## Arabidopsis thaliana LEA29, Late embryogenesis abundant protein 29

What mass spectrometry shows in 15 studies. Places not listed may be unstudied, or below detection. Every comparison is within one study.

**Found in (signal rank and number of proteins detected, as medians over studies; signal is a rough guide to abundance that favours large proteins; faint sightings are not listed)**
dry seed; no. 8 of 2800 (1 study)
seed; no. 12 of 1400 (3 studies, 9 to 120)
seedling; no. 450 of 4900 (7 studies, 5 to 3100)

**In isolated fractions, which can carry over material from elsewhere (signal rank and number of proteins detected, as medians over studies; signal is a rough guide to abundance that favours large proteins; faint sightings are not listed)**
seed, monosomes; no. 16 of 6300 (1 study)
germinating seed, heat-stable proteome; no. 5 of 490 (1 study)
seed, polysomes; no. 30 of 5300 (1 study)
seed, heat-stable proteome; no. 7 of 250 (1 study)
seedling, heat-stable proteome; no. 52 of 650 (1 study)

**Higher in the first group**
Cvi-0 vs Col-0, imbibed seeds, monosomal fraction [seeds of Arabidopsis thaliana accession Cvi-0 vs seeds of Arabidopsis thaliana accession Col-0]: 5.7-fold (n=3)
Cvi-0 vs Col-0, imbibed seeds, polysomal fraction [seeds of Arabidopsis thaliana accession Cvi-0 vs seeds of Arabidopsis thaliana accession Col-0]: 4.3-fold (n=3)
lon1-1 mutant vs wild type Col-0 [8-day-old dark-grown seedlings of Arabidopsis thaliana]: 2.5-fold (n=3)

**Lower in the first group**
YFP-AFP2 overexpression vs dwa1 dwa2 double mutant, both in dwa1 dwa2 background [dry seeds of Arabidopsis thaliana]: 1.5-fold (n=3)
26 h vs 6 h after imbibition [seeds of Arabidopsis thaliana Col-0]: 1.6-fold (n=3)
48 h vs 26 h after imbibition [seeds of Arabidopsis thaliana Col-0]: 3.7-fold (n=3)
72 h vs 48 h after imbibition [seeds of Arabidopsis thaliana Col-0]: 3.4-fold (n=3)
imbibed (48 h) vs after-ripened seeds, monosomal fraction [seeds of Arabidopsis thaliana accession Col-0]: 4-fold (n=3)
imbibed (48 h) vs freshly harvested seeds, polysomal fraction [seeds of Arabidopsis thaliana accession Col-0]: 4.4-fold (n=3)
12 h white light vs 0 h (etiolated) [whole seedlings of Arabidopsis thaliana Col-0 grown 3 days in the dark]: 1.9-fold (n=3)
24 h white light vs 0 h (etiolated) [whole seedlings of Arabidopsis thaliana Col-0 grown 3 days in the dark]: 3.2-fold (n=3)
48 h white light vs 0 h (etiolated) [whole seedlings of Arabidopsis thaliana Col-0 grown 3 days in the dark]: 5.1-fold (n=3)
72 h white light vs 0 h (etiolated) [whole seedlings of Arabidopsis thaliana Col-0 grown 3 days in the dark]: 5.1-fold (n=3)
96 h white light vs 0 h (etiolated) [whole seedlings of Arabidopsis thaliana Col-0 grown 3 days in the dark]: 4.5-fold (n=3)
heterozygous uS10c deletion vs wild type [3-day-old Arabidopsis thaliana seedlings]: 2.8-fold (n=3)
bpg2 mutant with heterozygous uS10c deletion vs wild type [3-day-old Arabidopsis thaliana seedlings]: 1.7-fold (n=3)

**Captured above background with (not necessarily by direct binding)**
nuclear TurboID-YFP-NLS vs wild type, both with 50 µM biotin for 3 h [streptavidin pull-downs from 5-day-old Arabidopsis thaliana seedlings]: quantified only in nuclear TbID 3 h (n=3)
TurboID-YFP-REM1.2 vs Col-0 without TurboID, both in 0.5 M sorbitol for 15 min [streptavidin pull-downs of biotinylated proteins from five-day-old Arabidopsis thaliana seedlings]: quantified only in REM1.2 sorbitol (n=3)